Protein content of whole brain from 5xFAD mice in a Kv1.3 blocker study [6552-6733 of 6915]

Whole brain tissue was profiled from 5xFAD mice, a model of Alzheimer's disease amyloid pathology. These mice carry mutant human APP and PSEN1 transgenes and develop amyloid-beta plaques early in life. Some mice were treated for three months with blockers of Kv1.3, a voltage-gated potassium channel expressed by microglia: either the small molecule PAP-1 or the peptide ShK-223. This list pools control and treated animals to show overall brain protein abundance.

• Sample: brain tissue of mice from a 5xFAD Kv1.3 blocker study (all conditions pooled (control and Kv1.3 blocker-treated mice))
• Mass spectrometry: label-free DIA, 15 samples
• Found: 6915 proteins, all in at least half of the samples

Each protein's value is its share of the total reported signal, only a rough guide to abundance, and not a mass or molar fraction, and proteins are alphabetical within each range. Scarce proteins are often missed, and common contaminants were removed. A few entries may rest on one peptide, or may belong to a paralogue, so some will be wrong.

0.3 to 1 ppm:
{"gene": "A2m", "protein_id": "Q6GQT1", "protein": "Alpha-2-macroglobulin-P"}
{"gene": "Abca8b", "protein_id": "Q8K440", "protein": "ABC-type organic anion transporter ABCA8B"}
{"gene": "Adcy6", "protein_id": "Q01341", "protein": "Adenylate cyclase type 6"}
{"gene": "Adra1a", "protein_id": "P97718", "protein": "Alpha-1A adrenergic receptor"}
{"gene": "Arl6ip4", "protein_id": "Q9JM93", "protein": "ADP-ribosylation factor-like protein 6-interacting protein 4"}
{"gene": "Atxn1l", "protein_id": "P0C7T6", "protein": "Ataxin-1-like"}
{"gene": "Bod1", "protein_id": "Q5SQY2", "protein": "Biorientation of chromosomes in cell division protein 1"}
{"gene": "Cbln2", "protein_id": "Q8BGU2", "protein": "Cerebellin-2"}
{"gene": "Cdc42ep2", "protein_id": "Q8JZX9", "protein": "Cdc42 effector protein 2"}
{"gene": "Cdr2l", "protein_id": "A2A6T1", "protein": "Cerebellar degeneration-related protein 2-like"}
{"gene": "Chpt1", "protein_id": "Q8C025", "protein": "Cholinephosphotransferase 1"}
{"gene": "Cmtm6", "protein_id": "Q9CZ69", "protein": "CKLF-like MARVEL transmembrane domain-containing protein 6"}
{"gene": "Coprs", "protein_id": "Q9CQ13", "protein": "Coordinator of PRMT5 and differentiation stimulator"}
{"gene": "Csrp2", "protein_id": "P97314", "protein": "Cysteine and glycine-rich protein 2"}
{"gene": "Ddx25", "protein_id": "Q9QY15", "protein": "ATP-dependent RNA helicase DDX25"}
{"gene": "Dhx32", "protein_id": "Q8BZS9", "protein": "Putative pre-mRNA-splicing factor ATP-dependent RNA helicase DHX32"}
{"gene": "Dnajc28", "protein_id": "Q8VCE1", "protein": "DnaJ homolog subfamily C member 28"}
{"gene": "Dph3", "protein_id": "Q8K0W9", "protein": "Diphthamide biosynthesis protein 3"}
{"gene": "Drd1", "protein_id": "Q61616", "protein": "D(1A) dopamine receptor"}
{"gene": "Ecel1", "protein_id": "Q9JMI0", "protein": "Endothelin-converting enzyme-like 1"}
{"gene": "Eif2d", "protein_id": "Q61211", "protein": "Eukaryotic translation initiation factor 2D"}
{"gene": "Epb41l5", "protein_id": "Q8BGS1", "protein": "Band 4.1-like protein 5"}
{"gene": "Esrra", "protein_id": "O08580", "protein": "Steroid hormone receptor ERR1"}
{"gene": "Ess2", "protein_id": "O70279", "protein": "Splicing factor ESS-2 homolog"}
{"gene": "Exosc7", "protein_id": "Q9D0M0", "protein": "Exosome complex exonuclease RRP42"}
{"gene": "Fam107b", "protein_id": "Q3TGF2", "protein": "Protein FAM107B"}
{"gene": "Fam53c", "protein_id": "Q8BXQ8", "protein": "Protein FAM53C"}
{"gene": "Fchsd1", "protein_id": "Q6PFY1", "protein": "F-BAR and double SH3 domains protein 1"}
{"gene": "Fibcd1", "protein_id": "A2AV25", "protein": "Fibrinogen C domain-containing protein 1"}
{"gene": "Flywch1", "protein_id": "Q8CI03", "protein": "FLYWCH-type zinc finger-containing protein 1"}
{"gene": "Fndc9", "protein_id": "Q8BJN4", "protein": "Fibronectin type III domain-containing protein 9"}
{"gene": "Foxj3", "protein_id": "Q8BUR3", "protein": "Forkhead box protein J3"}
{"gene": "Gabrg3", "protein_id": "P27681", "protein": "Gamma-aminobutyric acid receptor subunit gamma-3"}
{"gene": "Gc", "protein_id": "P21614", "protein": "Vitamin D-binding protein"}
{"gene": "Gemin6", "protein_id": "Q9CX53", "protein": "Gem-associated protein 6"}
{"gene": "Ghdc", "protein_id": "Q99J23", "protein": "GH3 domain-containing protein"}
{"gene": "Gpr22", "protein_id": "Q8BZL4", "protein": "G-protein coupled receptor 22"}
{"gene": "Grb14", "protein_id": "Q9JLM9", "protein": "Growth factor receptor-bound protein 14"}
{"gene": "Ifih1", "protein_id": "Q8R5F7", "protein": "Interferon-induced helicase C domain-containing protein 1"}
{"gene": "Ift56", "protein_id": "Q8BS45", "protein": "Intraflagellar transport protein 56"}
{"gene": "Ilrun", "protein_id": "Q3TT38", "protein": "Protein ILRUN"}
{"gene": "Itpkc", "protein_id": "Q7TS72", "protein": "Inositol-trisphosphate 3-kinase C"}
{"gene": "Kcnh5", "protein_id": "Q920E3", "protein": "Voltage-gated delayed rectifier potassium channel KCNH5"}
{"gene": "Lig3", "protein_id": "P97386", "protein": "DNA ligase 3"}
{"gene": "Lrp4", "protein_id": "Q8VI56", "protein": "Low-density lipoprotein receptor-related protein 4"}
{"gene": "Lrrc24", "protein_id": "Q8BHA1", "protein": "Leucine-rich repeat-containing protein 24"}
{"gene": "Lrrc26", "protein_id": "Q91W20", "protein": "Leucine-rich repeat-containing protein 26"}
{"gene": "Map3k20", "protein_id": "Q9ESL4", "protein": "Mitogen-activated protein kinase kinase kinase 20"}
{"gene": "Mau2", "protein_id": "Q9D2X5", "protein": "MAU2 chromatid cohesion factor homolog"}
{"gene": "Med25", "protein_id": "Q8VCB2", "protein": "Mediator of RNA polymerase II transcription subunit 25"}
{"gene": "Mfsd5", "protein_id": "Q921Y4", "protein": "Molybdate-anion transporter"}
{"gene": "Mical2", "protein_id": "Q8BML1", "protein": "[F-actin]-monooxygenase MICAL2"}
{"gene": "Mmtag2", "protein_id": "Q99LX5", "protein": "Multiple myeloma tumor-associated protein 2 homolog"}
{"gene": "Morf4l1", "protein_id": "P60762", "protein": "Mortality factor 4-like protein 1"}
{"gene": "Mrgbp", "protein_id": "Q9DAT2", "protein": "MRG/MORF4L-binding protein"}
{"gene": "Mtm1", "protein_id": "Q9Z2C5", "protein": "Myotubularin"}
{"gene": "Nabp2", "protein_id": "Q8R2Y9", "protein": "SOSS complex subunit B1"}
{"gene": "Nat1", "protein_id": "P50294", "protein": "Arylamine N-acetyltransferase 1"}
{"gene": "Nbr1", "protein_id": "P97432", "protein": "Next to BRCA1 gene 1 protein"}
{"gene": "Nek6", "protein_id": "Q9ES70", "protein": "Serine/threonine-protein kinase Nek6"}
{"gene": "Nelfe", "protein_id": "P19426", "protein": "Negative elongation factor E"}
{"gene": "Nmi", "protein_id": "O35309", "protein": "N-myc-interactor"}
{"gene": "Nop2", "protein_id": "Q922K7", "protein": "28S rRNA (cytosine-C(5))-methyltransferase"}
{"gene": "Nsmaf", "protein_id": "O35242", "protein": "Protein FAN"}
{"gene": "Pagr1a", "protein_id": "Q99L02", "protein": "PAXIP1-associated glutamate-rich protein 1A"}
{"gene": "Papola", "protein_id": "Q61183", "protein": "Poly(A) polymerase alpha"}
{"gene": "Parn", "protein_id": "Q8VDG3", "protein": "Poly(A)-specific ribonuclease PARN"}
{"gene": "Patl1", "protein_id": "Q3TC46", "protein": "Protein PAT1 homolog 1"}
{"gene": "Pawr", "protein_id": "Q925B0", "protein": "PRKC apoptosis WT1 regulator protein"}
{"gene": "Pcolce", "protein_id": "Q61398", "protein": "Procollagen C-endopeptidase enhancer 1"}
{"gene": "Peak1", "protein_id": "Q69Z38", "protein": "Inactive tyrosine-protein kinase PEAK1"}
{"gene": "Pggt1b", "protein_id": "Q8BUY9", "protein": "Geranylgeranyl transferase type-1 subunit beta"}
{"gene": "Pgm5", "protein_id": "Q8BZF8", "protein": "Phosphoglucomutase-like protein 5"}
{"gene": "Phyhd1", "protein_id": "Q9DB26", "protein": "Phytanoyl-CoA dioxygenase domain-containing protein 1"}
{"gene": "Pign", "protein_id": "Q9R1S3", "protein": "GPI ethanolamine phosphate transferase 1"}
{"gene": "Plekhb2", "protein_id": "Q9QZC7", "protein": "Pleckstrin homology domain-containing family B member 2"}
{"gene": "Plpp7", "protein_id": "Q91WB2", "protein": "Inactive phospholipid phosphatase 7"}
{"gene": "Pnisr", "protein_id": "A2AJT4", "protein": "Arginine/serine-rich protein PNISR"}
{"gene": "Pnma8a", "protein_id": "Q80VM8", "protein": "Paraneoplastic antigen-like protein 8A"}
{"gene": "Prom1", "protein_id": "O54990", "protein": "Prominin-1"}
{"gene": "Ptgis", "protein_id": "O35074", "protein": "Prostacyclin synthase"}
{"gene": "Ptgs2", "protein_id": "Q05769", "protein": "Prostaglandin G/H synthase 2"}
{"gene": "Pxdn", "protein_id": "Q3UQ28", "protein": "Peroxidasin homolog"}
{"gene": "Rai14", "protein_id": "Q9EP71", "protein": "Ankycorbin"}
{"gene": "Rfc1", "protein_id": "P35601", "protein": "Replication factor C subunit 1"}
{"gene": "Rfx3", "protein_id": "P48381", "protein": "Transcription factor RFX3"}
{"gene": "Rhbdd2", "protein_id": "Q8VEK2", "protein": "Rhomboid domain-containing protein 2"}
{"gene": "Rhbdl3", "protein_id": "P58873", "protein": "Rhomboid-related protein 3"}
{"gene": "Rnf115", "protein_id": "Q9D0C1", "protein": "E3 ubiquitin-protein ligase RNF115"}
{"gene": "Rspo2", "protein_id": "Q8BFU0", "protein": "R-spondin-2"}
{"gene": "Rtf2", "protein_id": "Q99K95", "protein": "Replication termination factor 2"}
{"gene": "Rubcn", "protein_id": "Q80U62", "protein": "Run domain Beclin-1-interacting and cysteine-rich domain-containing protein"}
{"gene": "Rybp", "protein_id": "Q8CCI5", "protein": "RING1 and YY1-binding protein"}
{"gene": "Sema6b", "protein_id": "O54951", "protein": "Semaphorin-6B"}
{"gene": "Serhl", "protein_id": "Q9EPB5", "protein": "Serine hydrolase-like protein"}
{"gene": "Setd1a", "protein_id": "E9PYH6", "protein": "Histone-lysine N-methyltransferase SETD1A"}
{"gene": "Sfxn4", "protein_id": "Q925N1", "protein": "Sideroflexin-4"}
{"gene": "Shc2", "protein_id": "Q8BMC3", "protein": "SHC-transforming protein 2"}
{"gene": "Shpk", "protein_id": "Q9D5J6", "protein": "Sedoheptulokinase"}
{"gene": "Slc22a18", "protein_id": "Slc22a18", "protein": ""}
{"gene": "Slc22a8", "protein_id": "O88909", "protein": "Organic anion transporter 3"}
{"gene": "Slc30a6", "protein_id": "Q8BJM5", "protein": "Zinc transporter 6"}
{"gene": "Slc41a3", "protein_id": "Q921R8", "protein": "Solute carrier family 41 member 3"}
{"gene": "Sowahc", "protein_id": "Q8C0J6", "protein": "Ankyrin repeat domain-containing protein SOWAHC"}
{"gene": "Spen", "protein_id": "Q62504", "protein": "Msx2-interacting protein"}
{"gene": "Ssbp2", "protein_id": "Q9CYZ8", "protein": "Single-stranded DNA-binding protein 2"}
{"gene": "Stab2", "protein_id": "Q8R4U0", "protein": "Stabilin-2"}
{"gene": "Sting1", "protein_id": "Q3TBT3", "protein": "Stimulator of interferon genes protein"}
{"gene": "Tbl3", "protein_id": "Q8C4J7", "protein": "Transducin beta-like protein 3"}
{"gene": "Tm2d1", "protein_id": "Q99MB3", "protein": "TM2 domain-containing protein 1"}
{"gene": "Tmem151b", "protein_id": "Q68FE7", "protein": "Transmembrane protein 151B"}
{"gene": "Tmem209", "protein_id": "Q8BRG8", "protein": "Transmembrane protein 209"}
{"gene": "Tmem25", "protein_id": "Q9DCF1", "protein": "Transmembrane protein 25"}
{"gene": "Tmem254", "protein_id": "P0DN89", "protein": "Transmembrane protein 254"}
{"gene": "Tmem59", "protein_id": "Q9QY73", "protein": "Transmembrane protein 59"}
{"gene": "Tnrc6c", "protein_id": "Q3UHC0", "protein": "Trinucleotide repeat-containing gene 6C protein"}
{"gene": "Tprn", "protein_id": "A2AI08", "protein": "Taperin"}
{"gene": "Trex1", "protein_id": "Q91XB0", "protein": "Three-prime repair exonuclease 1"}
{"gene": "Triap1", "protein_id": "Q9D8Z2", "protein": "TP53-regulated inhibitor of apoptosis 1"}
{"gene": "Trpc4ap", "protein_id": "Q9JLV2", "protein": "Short transient receptor potential channel 4-associated protein"}
{"gene": "Tyw1", "protein_id": "Q8BJM7", "protein": "S-adenosyl-L-methionine-dependent tRNA 4-demethylwyosine synthase TYW1"}
{"gene": "Ube2e1", "protein_id": "P52482", "protein": "Ubiquitin-conjugating enzyme E2 E1"}
{"gene": "Usp34", "protein_id": "Q6ZQ93", "protein": "Ubiquitin carboxyl-terminal hydrolase 34"}
{"gene": "Usp38", "protein_id": "Q8BW70", "protein": "Ubiquitin carboxyl-terminal hydrolase 38"}
{"gene": "Xkr6", "protein_id": "E9Q6C8", "protein": "XK-related protein 6"}
{"gene": "Zeb2", "protein_id": "Q9R0G7", "protein": "Zinc finger E-box-binding homeobox 2"}
{"gene": "Znf280d", "protein_id": "Q68FE8", "protein": "Zinc finger protein 280D"}

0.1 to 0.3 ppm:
{"symbol": "Abcc1", "accession": "O35379", "protein_name": "Multidrug resistance-associated protein 1"}
{"symbol": "Abcd1", "accession": "P48410", "protein_name": "ATP-binding cassette sub-family D member 1"}
{"symbol": "Agmo", "accession": "Q8BS35", "protein_name": "Alkylglycerol monooxygenase"}
{"symbol": "Arhgap45", "accession": "Q3TBD2", "protein_name": "Rho GTPase-activating protein 45"}
{"symbol": "Arl13b", "accession": "Q640N2", "protein_name": "ADP-ribosylation factor-like protein 13B"}
{"symbol": "Atp11a", "accession": "P98197", "protein_name": "Phospholipid-transporting ATPase IH"}
{"symbol": "Bmal1", "accession": "Q9WTL8", "protein_name": "Basic helix-loop-helix ARNT-like protein 1"}
{"symbol": "Bysl", "accession": "O54825", "protein_name": "Bystin"}
{"symbol": "Cand2", "accession": "Q6ZQ73", "protein_name": "Cullin-associated NEDD8-dissociated protein 2"}
{"symbol": "Ccdc125", "accession": "Q5U465", "protein_name": "Coiled-coil domain-containing protein 125"}
{"symbol": "Cckbr", "accession": "P56481", "protein_name": "Gastrin/cholecystokinin type B receptor"}
{"symbol": "Celf3", "accession": "Q8CIN6", "protein_name": "CUGBP Elav-like family member 3"}
{"symbol": "Cfap300", "accession": "Q8CC70", "protein_name": "Cilia- and flagella-associated protein 300"}
{"symbol": "Chrm2", "accession": "Q9ERZ4", "protein_name": "Muscarinic acetylcholine receptor M2"}
{"symbol": "Cxxc1", "accession": "Q9CWW7", "protein_name": "CXXC-type zinc finger protein 1"}
{"symbol": "Ddr1", "accession": "Q03146", "protein_name": "Epithelial discoidin domain-containing receptor 1"}
{"symbol": "Ehbp1l1", "accession": "Q99MS7", "protein_name": "EH domain-binding protein 1-like protein 1"}
{"symbol": "Ep400", "accession": "Q8CHI8", "protein_name": "E1A-binding protein p400"}
{"symbol": "Fbln5", "accession": "Q9WVH9", "protein_name": "Fibulin-5"}
{"symbol": "Gemin7", "accession": "Q9CWY4", "protein_name": "Gem-associated protein 7"}
{"symbol": "Glyctk", "accession": "Q8QZY2", "protein_name": "Glycerate kinase"}
{"symbol": "Gorasp1", "accession": "Q91X51", "protein_name": "Golgi reassembly-stacking protein 1"}
{"symbol": "Hdac8", "accession": "Q8VH37", "protein_name": "Histone deacetylase 8"}
{"symbol": "Heatr6", "accession": "Q6P1G0", "protein_name": "HEAT repeat-containing protein 6"}
{"symbol": "Htr1b", "accession": "P28334", "protein_name": "5-hydroxytryptamine receptor 1B"}
{"symbol": "Ifitm2", "accession": "Q99J93", "protein_name": "Interferon-induced transmembrane protein 2"}
{"symbol": "Irak1", "accession": "Q62406", "protein_name": "Interleukin-1 receptor-associated kinase 1"}
{"symbol": "Itm2a", "accession": "Q61500", "protein_name": "Integral membrane protein 2A"}
{"symbol": "Klhl36", "accession": "Q8R124", "protein_name": "Kelch-like protein 36"}
{"symbol": "Leprot", "accession": "O89013", "protein_name": "Leptin receptor gene-related protein"}
{"symbol": "Lifr", "accession": "P42703", "protein_name": "Leukemia inhibitory factor receptor"}
{"symbol": "Lmo4", "accession": "P61969", "protein_name": "LIM domain transcription factor LMO4"}
{"symbol": "Map2k3", "accession": "O09110", "protein_name": "Dual specificity mitogen-activated protein kinase kinase 3"}
{"symbol": "Ndor1", "accession": "A2AI05", "protein_name": "NADPH-dependent diflavin oxidoreductase 1"}
{"symbol": "Ninj1", "accession": "O70131", "protein_name": "Ninjurin-1"}
{"symbol": "Nol4", "accession": "P60954", "protein_name": "Nucleolar protein 4"}
{"symbol": "Nr2f2", "accession": "P43135", "protein_name": "COUP transcription factor 2"}
{"symbol": "Prag1", "accession": "Q571I4", "protein_name": "Inactive tyrosine-protein kinase PRAG1"}
{"symbol": "Rab32", "accession": "Q9CZE3", "protein_name": "Ras-related protein Rab-32"}
{"symbol": "Raet1d", "accession": "Q9JI58", "protein_name": "Retinoic acid early-inducible protein 1-delta"}
{"symbol": "Rbm45", "accession": "Q8BHN5", "protein_name": "RNA-binding protein 45"}
{"symbol": "Rbm4b", "accession": "Q8VE92", "protein_name": "RNA-binding protein 4B"}
{"symbol": "Rell1", "accession": "Q8K2J7", "protein_name": "RELT-like protein 1"}
{"symbol": "Samd1", "accession": "D3YXK1", "protein_name": "Sterile alpha motif domain-containing protein 1"}
{"symbol": "Slc19a2", "accession": "Q9EQN9", "protein_name": "Thiamine transporter 1"}
{"symbol": "Spire2", "accession": "Q8K1S6", "protein_name": "Protein spire homolog 2"}
{"symbol": "Steep1", "accession": "Q8VDP2", "protein_name": "STING ER exit protein"}
{"symbol": "Sypl2", "accession": "O89104", "protein_name": "Synaptophysin-like protein 2"}
{"symbol": "Tma16", "accession": "Q9CR02", "protein_name": "Translation machinery-associated protein 16"}
{"symbol": "Tmem145", "accession": "Q8C4U2", "protein_name": "Transmembrane protein 145"}
{"symbol": "Ttbk2", "accession": "Q3UVR3", "protein_name": "Tau-tubulin kinase 2"}
{"symbol": "Utp18", "accession": "Q5SSI6", "protein_name": "U3 small nucleolar RNA-associated protein 18 homolog"}
{"symbol": "Wdr19", "accession": "Q3UGF1", "protein_name": "WD repeat-containing protein 19"}
{"symbol": "Wdtc1", "accession": "Q80ZK9", "protein_name": "WD and tetratricopeptide repeats protein 1"}
{"symbol": "Zcchc8", "accession": "Q9CYA6", "protein_name": "Zinc finger CCHC domain-containing protein 8"}